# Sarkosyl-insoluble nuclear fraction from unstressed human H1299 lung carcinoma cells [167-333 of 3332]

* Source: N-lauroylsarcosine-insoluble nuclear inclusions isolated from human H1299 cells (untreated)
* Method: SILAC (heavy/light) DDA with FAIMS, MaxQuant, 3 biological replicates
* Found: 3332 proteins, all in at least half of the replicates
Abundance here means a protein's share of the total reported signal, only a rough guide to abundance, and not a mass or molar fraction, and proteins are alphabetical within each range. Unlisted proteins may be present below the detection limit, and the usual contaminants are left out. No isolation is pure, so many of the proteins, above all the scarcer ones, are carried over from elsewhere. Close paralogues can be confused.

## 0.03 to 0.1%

| Gene | Name |
| --- | --- |
| ACLY | ATP-citrate synthase |
| ALDH18A1 | Delta-1-pyrroline-5-carboxylate synthase |
| ALDOA | Fructose-bisphosphate aldolase A |
| ANXA1 | Annexin A1 |
| ANXA2/ANXA2P2 | Annexin A2 |
| ARHGEF2 | Rho guanine nucleotide exchange factor 2 |
| ATAD3A | ATPase family AAA domain-containing protein 3A |
| ATP5F1C | ATP synthase F(1) complex subunit gamma, mitochondrial |
| BOP1 | Ribosome biogenesis protein BOP1 |
| BRIX1 | Ribosome biogenesis protein BRX1 homolog |
| CAD | Multifunctional protein CAD |
| CALU | Calumenin |
| CCT6A | T-complex protein 1 subunit zeta |
| CCT8 | T-complex protein 1 subunit theta |
| CEBPZ | CCAAT/enhancer-binding protein zeta |
| CFL1 | Cofilin-1 |
| CGAS | Cyclic GMP-AMP synthase |
| CHD1 | Chromodomain-helicase-DNA-binding protein 1 |
| CIT | Citron Rho-interacting kinase |
| CLIC1 | Chloride intracellular channel protein 1 |
| COPB2 | Coatomer subunit beta' |
| DCAF13 | DDB1- and CUL4-associated factor 13 |
| DDX10 | Probable ATP-dependent RNA helicase DDX10 |
| DDX17 | Probable ATP-dependent RNA helicase DDX17 |
| DDX18 | ATP-dependent RNA helicase DDX18 |
| DDX24 | ATP-dependent RNA helicase DDX24 |
| DDX39A/DDX39B | ATP-dependent RNA helicase DDX39A |
| DDX52 | Probable ATP-dependent RNA helicase DDX52 |
| DDX54 | ATP-dependent RNA helicase DDX54 |
| DHX15 | ATP-dependent RNA helicase DHX15 |
| DHX57 | Putative ATP-dependent RNA helicase DHX57 |
| DNTTIP2 | Deoxynucleotidyltransferase terminal-interacting protein 2 |
| EBNA1BP2 | Probable rRNA-processing protein EBP2 |
| EEF1G | Elongation factor 1-gamma |
| EIF3B | Eukaryotic translation initiation factor 3 subunit B |
| EIF3C/EIF3CL | Eukaryotic translation initiation factor 3 subunit C |
| EIF3D | Eukaryotic translation initiation factor 3 subunit D |
| EIF3E | Eukaryotic translation initiation factor 3 subunit E |
| ELAVL1 | ELAV-like protein 1 |
| EPHA2 | Ephrin type-A receptor 2 |
| FLNB | Filamin-B |
| G3BP1 | Ras GTPase-activating protein-binding protein 1 |
| GANAB | Neutral alpha-glucosidase AB |
| GAR1 | H/ACA ribonucleoprotein complex subunit 1 |
| GART | Trifunctional purine biosynthetic protein adenosine-3 |
| GCN1 | Stalled ribosome sensor GCN1 |
| GNAS | Guanine nucleotide-binding protein G(s) subunit alpha isoforms XLas |
| GNB2/GNB4 | Guanine nucleotide-binding protein G(I)/G(S)/G(T) subunit beta-2 |
| GPI | Glucose-6-phosphate isomerase |
| HADHA | Trifunctional enzyme subunit alpha, mitochondrial |
| HMGA2 | High mobility group protein HMGI-C |
| HNRNPA0 | Heterogeneous nuclear ribonucleoprotein A0 |
| HNRNPF | Heterogeneous nuclear ribonucleoprotein F |
| HNRNPK | Heterogeneous nuclear ribonucleoprotein K |
| HSP90B1 | Endoplasmin |
| HSPA5 | Endoplasmic reticulum chaperone BiP |
| HSPB1 | Heat shock protein beta-1 |
| IARS1 | Isoleucine--tRNA ligase, cytoplasmic |
| IGF2BP2 | Insulin-like growth factor 2 mRNA-binding protein 2 |
| IMMT | MICOS complex subunit MIC60 |
| IMPDH2 | Inosine-5'-monophosphate dehydrogenase 2 |
| KIF4A | Chromosome-associated kinesin KIF4A |
| KPNB1 | Importin subunit beta-1 |
| LARS1 | Leucine--tRNA ligase, cytoplasmic |
| LAS1L | Ribosomal biogenesis protein LAS1L |
| LDHB | L-lactate dehydrogenase B chain |
| LMNB1 | Lamin-B1 |
| MACROH2A1 | Core histone macro-H2A.1 |
| MAGEA4 | Melanoma-associated antigen 4 |
| MAK16 | Protein MAK16 homolog |
| MDH2 | Malate dehydrogenase, mitochondrial |
| MTHFD1 | C-1-tetrahydrofolate synthase, cytoplasmic |
| MVP | Major vault protein |
| MYEF2 | Myelin expression factor 2 |
| MYL12A/MYL12B | Myosin regulatory light chain 12A |
| MYO1C | Unconventional myosin-Ic |
| NGDN | Neuroguidin |
| NHP2 | H/ACA ribonucleoprotein complex subunit 2 |
| NIFK | MKI67 FHA domain-interacting nucleolar phosphoprotein |
| NKRF | NF-kappa-B-repressing factor |
| NOP14 | Nucleolar protein 14 |
| PA2G4 | Proliferation-associated protein 2G4 |
| PABPC1 | Polyadenylate-binding protein 1 |
| PDIA3 | Protein disulfide-isomerase A3 |
| PFN1 | Profilin-1 |
| PGK1 | Phosphoglycerate kinase 1 |
| PHB1 | Prohibitin 1 |
| PHIP | PH-interacting protein |
| POLR1E | DNA-directed RNA polymerase I subunit RPA49 |
| PPAN | Suppressor of SWI4 1 homolog |
| PPIA | Peptidyl-prolyl cis-trans isomerase A |
| PRP4K | Serine/threonine-protein kinase PRP4 homolog |
| PSAT1 | Phosphoserine aminotransferase |
| PSMA1 | Proteasome subunit alpha type-1 |
| PSMA2 | Proteasome subunit alpha type-2 |
| PSMA4 | Proteasome subunit alpha type-4 |
| PSMA5 | Proteasome subunit alpha type-5 |
| PSMA6 | Proteasome subunit alpha type-6 |
| PSMA7 | Proteasome subunit alpha type-7 |
| PSMB4 | Proteasome subunit beta type-4 |
| PSMB5 | Proteasome subunit beta type-5 |
| PSMB7 | Proteasome subunit beta type-7 |
| PSMC4 | 26S proteasome regulatory subunit 6B |
| PSMD8 | 26S proteasome non-ATPase regulatory subunit 8 |
| PWP2 | Periodic tryptophan protein 2 homolog |
| RAB1B | Ras-related protein Rab-1B |
| RAB6A | Ras-related protein Rab-6A |
| RAB7A | Ras-related protein Rab-7a |
| RAN | GTP-binding nuclear protein Ran |
| RANBP2 | E3 SUMO-protein ligase RanBP2 |
| RBM28 | RNA-binding protein 28 |
| RPL10A | Large ribosomal subunit protein uL1 |
| RPL13A/RPL13AP3 | Large ribosomal subunit protein uL13 |
| RPL14 | Large ribosomal subunit protein eL14 |
| RPL26 | Large ribosomal subunit protein uL24 |
| RPL28 | Large ribosomal subunit protein eL28 |
| RPL35 | Large ribosomal subunit protein uL29 |
| RPL36 | Large ribosomal subunit protein eL36 |
| RPLP0 | Large ribosomal subunit protein uL10 |
| RPS13 | Small ribosomal subunit protein uS15 |
| RPS14 | Small ribosomal subunit protein uS11 |
| RPS15A | Small ribosomal subunit protein uS8 |
| RPS18 | Small ribosomal subunit protein uS13 |
| RPS2 | Small ribosomal subunit protein uS5 |
| RPS20 | Small ribosomal subunit protein uS10 |
| RPSA/RPSA2 | Small ribosomal subunit protein uS2 |
| RRS1 | Ribosome biogenesis regulatory protein homolog |
| RSL24D1 | Probable ribosome biogenesis protein RLP24 |
| SCD | Stearoyl-CoA desaturase |
| SF3B1 | Splicing factor 3B subunit 1 |
| SFN | 14-3-3 protein sigma |
| SHMT2 | Serine hydroxymethyltransferase, mitochondrial |
| SMARCA5 | SWI/SNF-related matrix-associated actin-dependent regulator of chromatin subfamily A member 5 |
| SMC1A | Structural maintenance of chromosomes protein 1A |
| SNRNP70 | U1 small nuclear ribonucleoprotein 70 kDa |
| SRRM1 | Serine/arginine repetitive matrix protein 1 |
| SRRM2 | Serine/arginine repetitive matrix protein 2 |
| SRSF1 | Serine/arginine-rich splicing factor 1 |
| SRSF6 | Serine/arginine-rich splicing factor 6 |
| SSBP1 | Single-stranded DNA-binding protein, mitochondrial |
| SUPT5H | Transcription elongation factor SPT5 |
| TAF15 | TATA-binding protein-associated factor 2N |
| TCP1 | T-complex protein 1 subunit alpha |
| THOP1 | Thimet oligopeptidase |
| TIMM50 | Mitochondrial import inner membrane translocase subunit TIM50 |
| TKT | Transketolase |
| TLN1 | Talin-1 |
| TOP2A | DNA topoisomerase 2-alpha |
| TWF1 | Twinfilin-1 |
| UBA1 | Ubiquitin-like modifier-activating enzyme 1 |
| UCHL1 | Ubiquitin carboxyl-terminal hydrolase isozyme L1 |
| USP36 | Ubiquitin carboxyl-terminal hydrolase 36 |
| UTP11 | Probable U3 small nucleolar RNA-associated protein 11 |
| VCP | Transitional endoplasmic reticulum ATPase |
| VDAC1 | Non-selective voltage-gated ion channel VDAC1 |
| WDR1 | WD repeat-containing protein 1 |
| WDR3 | WD repeat-containing protein 3 |
| WDR46 | WD repeat-containing protein 46 |
| WDR74 | WD repeat-containing protein 74 |
| WDR75 | WD repeat-containing protein 75 |
| XRCC5 | X-ray repair cross-complementing protein 5 |
| XRCC6 | X-ray repair cross-complementing protein 6 |
| YBX1 | Y-box-binding protein 1 |
| YWHAQ | 14-3-3 protein theta |
| ZC3HAV1 | Zinc finger CCCH-type antiviral protein 1 |
| ZNF326 | DBIRD complex subunit ZNF326 |
| ZNF512 | Zinc finger protein 512 |